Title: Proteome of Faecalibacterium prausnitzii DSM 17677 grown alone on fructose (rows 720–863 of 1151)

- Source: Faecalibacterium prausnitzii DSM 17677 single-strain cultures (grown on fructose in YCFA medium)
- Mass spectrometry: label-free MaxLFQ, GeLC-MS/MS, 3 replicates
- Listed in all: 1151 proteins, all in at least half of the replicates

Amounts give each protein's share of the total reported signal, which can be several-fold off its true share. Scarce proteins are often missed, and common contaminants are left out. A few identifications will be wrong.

Id	Name	Amount (ppm)
WP_035394822.1	InlB B-repeat-containing protein	90
WP_005934648.1	fumarylacetoacetate hydrolase family protein	89
WP_035393597.1	YigZ family protein	89
WP_099357287.1	hypothetical protein	89
WP_005920841.1	DUF4869 domain-containing protein	89
WP_005934391.1	endonuclease III	89
WP_005936540.1	bifunctional homocysteine S-methyltransferase/methylenetetrahydrofolate reductase	88
WP_005932913.1	tRNA 4-thiouridine(8) synthase ThiI	88
WP_082210765.1	N4-gp56 family major capsid protein	88
WP_005935147.1	RnfABCDGE type electron transport complex subunit D	88
WP_005936485.1	glycosyltransferase family 2 protein	87
WP_005936530.1		86
WP_005934386.1	tRNA (N6-isopentenyl adenosine(37)-C2)-methylthiotransferase MiaB	86
WP_005936465.1	fumarate hydratase	86
WP_099357202.1	hydratase	86
WP_099357214.1	glycoside hydrolase family 13 protein	85
WP_005933185.1	gamma-glutamyl-gamma-aminobutyrate hydrolase family protein	85
WP_005935200.1	folate family ECF transporter S component	84
WP_005935630.1	hypothetical protein	84
WP_005933132.1	bifunctional oligoribonuclease/PAP phosphatase NrnA	84
WP_005929448.1	hypothetical protein	84
WP_005934867.1	Holliday junction branch migration protein RuvA	84
WP_035393719.1	DNA polymerase III subunit gamma/tau	83
WP_005936130.1	AAA family ATPase	83
WP_005934430.1	YhcH/YjgK/YiaL family protein	83
WP_005934357.1	DUF2344 domain-containing protein	82
WP_005932703.1	Stk1 family PASTA domain-containing Ser/Thr kinase	82
WP_035394420.1	DUF2961 domain-containing protein	82
WP_117533470.1	XRE family transcriptional regulator	82
WP_005931348.1	ABC transporter ATP-binding protein	81
WP_005932914.1	competence/damage-inducible protein A	81
WP_005934361.1	polyphosphate kinase 1	81
WP_005935167.1	hypothetical protein	80
WP_005935603.1	aminotransferase class I/II-fold pyridoxal phosphate-dependent enzyme	80
WP_005932267.1	NAD-dependent protein deacylase	80
WP_005931641.1	6-phospho-beta-glucosidase	80
WP_005934858.1	ATP-dependent Clp protease ATP-binding subunit	80
WP_005932782.1	dephospho-CoA kinase	79
WP_005934524.1	Rrf2 family transcriptional regulator	79
WP_005935188.1	ABC transporter ATP-binding protein	79
WP_005931833.1	Cof-type HAD-IIB family hydrolase	78
WP_005930251.1	type I 3-dehydroquinate dehydratase	78
WP_005932447.1	HD domain-containing protein	78
WP_099357336.1	insulinase family protein	78
WP_005934514.1	nucleoside hydrolase	77
WP_035394634.1	serine dehydratase subunit alpha family protein	77
WP_005935404.1	twin-arginine translocation signal domain-containing protein	77
WP_005931596.1	recombination protein RecR	76
WP_002596328.1	type II toxin-antitoxin system YafQ family toxin	76
WP_005928905.1	hypothetical protein	75
WP_005934819.1	MFS transporter	75
WP_005930473.1	response regulator	75
WP_005934699.1	ribulose-phosphate 3-epimerase	75
WP_005934623.1	ABC transporter ATP-binding protein	75
WP_099357234.1	tRNA (N(6)-L-threonylcarbamoyladenosine(37)-C(2))-methylthiotransferase MtaB	75
WP_005928516.1	Sapep family Mn(2+)-dependent dipeptidase	75
WP_035393706.1	HAD family phosphatase	74
WP_050762812.1	dihydropteroate synthase	74
WP_005933432.1	bifunctional (p)ppGpp synthetase/guanosine-3',5'-bis(diphosphate) 3'-pyrophosphohydrolase	74
WP_005934694.1	hypothetical protein	74
WP_005936231.1	hypothetical protein	73
WP_099357290.1	YgiQ family radical SAM protein	73
WP_035394030.1	glycosyltransferase family 4 protein	73
WP_005929880.1	DEAD/DEAH box helicase family protein	72
WP_005936481.1	sporulation protein SpoIID	72
WP_005932934.1	hypothetical protein	72
WP_005932727.1	glutamate 5-kinase	72
WP_005931565.1	hypothetical protein	72
WP_035393761.1	ribonuclease HI	72
WP_035393607.1	hypothetical protein	72
WP_005935115.1	hypothetical protein	71
WP_005935624.1	SMC family ATPase	71
WP_005933837.1	homoserine kinase	71
WP_005934201.1	DNA repair protein RecN	71
WP_005935549.1	RNA methyltransferase	71
WP_035393394.1	aminoacyl-tRNA hydrolase	71
WP_005932117.1	class I SAM-dependent RNA methyltransferase	70
WP_005932819.1	spermidine/putrescine ABC transporter substrate-binding protein	70
WP_005931123.1	sugar transferase	70
WP_005931163.1	tRNA (adenosine(37)-N6)-threonylcarbamoyltransferase complex transferase subunit TsaD	69
WP_005931468.1	altronate dehydratase	69
WP_005929212.1	leucine-rich repeat domain-containing protein	69
WP_005934938.1	thymidine kinase	69
WP_005934344.1	ser/threonine protein phosphatase	69
WP_005930935.1	excinuclease ABC subunit UvrB	69
WP_005932776.1	EF2563 family selenium-dependent molybdenum hydroxylase system protein	69
WP_005934047.1	redox-active protein	69
WP_005929346.1	dihydroxy-acid dehydratase	69
WP_035393272.1	flagellar protein FliT	69
WP_005931907.1	molybdopterin-guanine dinucleotide biosynthesis protein B	68
WP_005929984.1	hypothetical protein	68
WP_035393471.1	histidine phosphatase family protein	67
WP_097771956.1	NAD-dependent DNA ligase LigA	67
WP_005929771.1	hypothetical protein	67
WP_005933443.1	coproporphyrinogen dehydrogenase HemZ	66
WP_005934824.1	asparaginase	66
WP_005932182.1	Cys-tRNA(Pro) deacylase	65
WP_005934358.1	TIGR03960 family B12-binding radical SAM protein	64
WP_097770875.1	tRNA dihydrouridine synthase DusB	64
WP_005935137.1	glycosyltransferase	64
WP_035394248.1	LCP family protein	64
WP_005933115.1	23S rRNA (pseudouridine(1915)-N(3))-methyltransferase RlmH	64
WP_117533782.1	ECF transporter S component	64
WP_005930185.1	pyridoxal phosphate-dependent aminotransferase	63
WP_099357219.1	FAD:protein FMN transferase	63
WP_099357222.1	MazG family protein	62
WP_035394849.1	glycosyl transferase	62
WP_099357312.1	molybdopterin molybdotransferase MoeA	62
WP_035393710.1	tRNA (adenosine(37)-N6)-threonylcarbamoyltransferase complex ATPase subunit type 1 TsaE	61
WP_005935250.1	tRNA (N6-threonylcarbamoyladenosine(37)-N6)-methyltransferase TrmO	61
WP_005933096.1	4Fe-4S dicluster domain-containing protein	61
WP_005929834.1	GTP pyrophosphokinase family protein	61
WP_035393220.1	LysR family transcriptional regulator	61
WP_035393214.1	esterase family protein	60
WP_147585131.1	TIGR02646 family protein	60
WP_005930878.1	response regulator transcription factor	60
WP_005934351.1	ribonuclease HII	60
WP_035393213.1	hypothetical protein	60
WP_005929331.1	flavin reductase family protein	60
WP_005934901.1	preprotein translocase subunit SecY	60
WP_099357247.1	histidinol dehydrogenase	60
WP_005934625.1	sugar O-acetyltransferase	60
WP_005934239.1	sugar phosphate isomerase/epimerase	60
WP_005932337.1	U32 family peptidase	59
WP_005936655.1	hypothetical protein	58
WP_097771968.1	NAD(+)/NADH kinase	58
WP_099357195.1	response regulator transcription factor	58
WP_099045440.1	BREX system P-loop protein BrxC	58
WP_005929228.1	LysR family transcriptional regulator	57
WP_035393230.1	hypothetical protein	57
WP_005931157.1	ArsC family transcriptional regulator	57
WP_005932640.1	sugar phosphate isomerase/epimerase	57
WP_005931854.1	replicative DNA helicase	56
WP_035394341.1	AraC family transcriptional regulator	56
WP_035394880.1	P1 family peptidase	56
WP_005934930.1	signal recognition particle protein	56
WP_035393803.1	amidohydrolase family protein	56
WP_005928757.1	MarR family transcriptional regulator	56
WP_005935238.1	ATP-binding cassette domain-containing protein	55
WP_005935407.1	twin-arginine translocation signal domain-containing protein	55
WP_005930001.1	hypothetical protein	55
WP_035393287.1	exodeoxyribonuclease III	55
WP_035393274.1	aldo/keto reductase	55
WP_005929370.1	type II toxin-antitoxin system RelE/ParE family toxin	55